**GLOD4 Glyoxalase domain containing 4 in Gallus gallus**

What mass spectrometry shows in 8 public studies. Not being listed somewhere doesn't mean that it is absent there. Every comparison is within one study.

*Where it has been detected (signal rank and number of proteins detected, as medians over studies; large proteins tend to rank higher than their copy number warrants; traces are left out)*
- brain	#880 of 6300 (1 study)
- liver	#720 of 3300 (2 studies, 630 to 820)
- DT40 cells	#1000 of 5100 (2 studies, 540 to 1500)
- embryonic fibroblasts	#1000 of 2300 (1 study)
- midbrain	#2300 of 5800 (1 study)
- chondrogenic micromass culture	#2900 of 5900 (1 study)